## Danio rerio serpind1 (Serpin peptidase inhibitor, clade D (heparin cofactor), member 1) [B0V3R7]

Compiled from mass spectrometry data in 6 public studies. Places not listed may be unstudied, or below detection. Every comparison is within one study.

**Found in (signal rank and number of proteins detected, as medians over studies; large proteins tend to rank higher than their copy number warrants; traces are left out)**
- atrium — #1200 of 5300 (1 study)
- ventricle — #1600 of 5000 (1 study)
- sperm — #1800 of 4700 (1 study)
- eye — #1400 of 2700 (1 study)
- liver — #2600 of 5200 (1 study)
- larval trunk — #3900 of 5700 (1 study)

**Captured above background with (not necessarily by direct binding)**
- BONCAT (DBCO-agarose click) pull-downs from whole zebrafish larvae | AHA-labeled (4 mM, 48 h) vs unlabeled control | quantified only in AHA 48 h (n=3)